**Plasmodium falciparum Cyclin-dependent kinases regulatory subunit (PF3D7_0105800) [Q8I283]**

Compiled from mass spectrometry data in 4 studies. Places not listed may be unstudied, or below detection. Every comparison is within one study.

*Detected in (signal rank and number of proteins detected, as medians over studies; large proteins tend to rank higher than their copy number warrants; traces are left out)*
gametocytes: #1000 of 4300 (1 study)
cultured cells: #2000 of 3800 (2 studies, 1700 to 2200)
asexual blood stage (Plasmodium falciparum with Homo sapiens): #3000 of 5900 (1 study)

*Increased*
Plasmodium falciparum parasites in cultured human red blood cells, whole cell lysate | GID2 knockout vs wild type | 1.6-fold (n=5)

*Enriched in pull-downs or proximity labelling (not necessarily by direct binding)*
GFP-trap pull-downs from nuclear extract of mixed-stage asexual Plasmodium falciparum 3D7 parasites | PF3D7_1451200-GFP pull-down vs control beads | 4.1-fold (n=4)